## CELE_T10B11.6 Transmembrane protein 53, Caenorhabditis elegans

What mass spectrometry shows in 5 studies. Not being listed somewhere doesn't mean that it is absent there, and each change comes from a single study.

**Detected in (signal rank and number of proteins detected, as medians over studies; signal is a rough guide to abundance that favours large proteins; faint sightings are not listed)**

whole body: rank 1800 of 5100 (2 studies, 190 to 3500)
dauer larva: rank 2000 of 3100 (1 study)
whole organism: rank 3600 of 5300 (1 study)

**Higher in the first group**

adult day 12 vs adult day 2, both control RNAi, in whole adult Caenorhabditis elegans worms fed E. coli HT115: 1.8x (n=5)

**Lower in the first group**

L3 larvae (exiting dauer) vs dauer larvae, in whole daf-2(e1370) mutant Caenorhabditis elegans larvae: 32x (n=3)
200 µg/mL silica nanoparticles vs water mock control, in whole 4-day-old adult Caenorhabditis elegans EG1285 unc-47p::GFP GABAergic reporter worms: 1.5x (n=6)